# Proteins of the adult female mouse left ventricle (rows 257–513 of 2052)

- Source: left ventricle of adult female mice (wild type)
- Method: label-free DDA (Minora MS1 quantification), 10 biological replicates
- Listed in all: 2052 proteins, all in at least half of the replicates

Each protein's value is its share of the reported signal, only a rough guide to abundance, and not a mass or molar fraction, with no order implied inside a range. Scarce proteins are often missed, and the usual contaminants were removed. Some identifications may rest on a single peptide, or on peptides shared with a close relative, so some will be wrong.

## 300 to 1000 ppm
- Anxa5
- Atp5mg
- Bdh1
- C3
- Chchd3
- Coq8a
- Dbt
- Dpysl2
- Gstm1
- Gstp1
- Jup
- Myl4
- Opa1
- Phb1
- Pkp2
- Plec
- Pzp
- Samm50
- Slc25a11
- Tpm3-rs7

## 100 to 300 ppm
- A1bg
- Ablim1
- Acad12
- Acad9
- Actn1
- Actn4
- Acyp2
- Adprhl1
- Afg3l2
- Agl
- Ahsg
- Ak2
- Ak3
- Ank1
- Anxa3
- Apoa4
- Apoe
- Apoo
- Apool
- Atad3a
- Atp1b1
- Atp5f1e
- Atp5mj
- Auh
- Bag3
- Bcat2
- Bckdha
- Bcl2l13
- Bsg
- C1qbp
- Ca1
- Calm1
- Calr
- Canx
- Capza2
- Capzb
- Cat
- Cav1
- Cavin2
- Cdh13
- Cdh2
- Ces1c
- Cfl1
- Cfl2
- Clic4
- Cltc
- Clybl
- Col6a1
- Coq10a
- Crip2
- Ctnna1
- Ctsd
- Cul3
- Dbi
- Ddt
- Dhrs4
- Dmd
- Dync1h1
- Eci2
- Ehd1
- Ehd2
- Ehd4
- Fabp5
- Fam162a
- Fbn1
- Fga
- Fgg
- Flna
- Ftl1
- Gc
- Gdi2
- Glud1
- Gm11361
- Gsn
- Gstk1
- Gsto1
- H1-0
- H1-3
- H2ac13
- Hibadh
- Hint1
- Hk1
- Hnrnph1
- Hnrnpk
- Hrc
- Hsd17b10
- Hsd17b8
- Hsdl2
- Hsp90b1
- Hspa4
- Hspb1
- Hspb7
- Iars2
- Idh1
- Ighm
- Isyna1
- Kng1
- Lamb2
- Lap3
- Letm1
- Macrod1
- Map4
- Mccc1
- Mccc2
- Mgst3
- Mlycd
- Mmut
- Mpc2
- Mrpl23
- Mrps36
- Msn
- mt-Co3
- Mtco1
- Mtx2
- Mug1
- Myh10
- Myh11
- Myh13
- Myh7
- Myl12a
- Myl7
- Nampt
- Ndrg2
- Ndufb1
- Ndufb6
- Ndufs8
- Ndufv3
- Nppa
- Nt5c3a
- Ogdhl
- P4hb
- Pccb
- Pdia3
- Pdk2
- Pfn1
- Pgam1
- Plin3
- Ppa2
- Ppp1cb
- Ppp2r1a
- Rdx
- Reep5
- Rplp2
- S100a1
- S100a6
- Sar1b
- Sdhc
- Serpina1c
- Serpinb6a
- Serpinh1
- Slc25a13
- Slc25a20
- Slc25a5
- Slc4a1
- Smyd1
- Sorbs1
- Sorbs2
- Spr
- Spta1
- Sptb
- Stip1
- Suclg2
- Syncrip
- Tagln
- Tgm2
- Tmod1
- Trap1
- Ttr
- Tuba1a
- Tuba8
- Txlnb
- Txn
- Uba1
- Ugp2
- Uqcrq
- Vdac3
- Vwa8
- Ywhag
- Ywhaz

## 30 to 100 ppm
- Abcb8
- Acadsb
- Afg1l
- Arhgdia
- Bckdhb
- Blvrb
- Cavin4
- Cbr1
- Cfh
- Ckb
- Cp
- Eef1d
- Fus
- Gda
- Gja1
- Grpel1
- Hint2
- Hnrnpa3
- Ighg2b
- Igkc
- Lgals1
- Lypla1
- Mtch2
- Mtfr1l
- Myl6
- Mylk3
- Ndufa3
- Nit2
- Obscn
- Pacsin2
- Pcbp1
- Pgd
- Ppa1
- Ppib
- Psma5
- Psmb6
- Psmd2
- Qdpr
- Rab1a
- Rab7a
- Rack1
- Rad23a
- Rmdn1
- Rnh1
- Rpl12
- Rpl14
- Rplp0
- Rps12
- Scp2
- Synpo
- Taldo1
- Timm13
- Tpt1
- Tubb2a
- Txnl1
- Ube2n
- Unc45b
- Uqcr11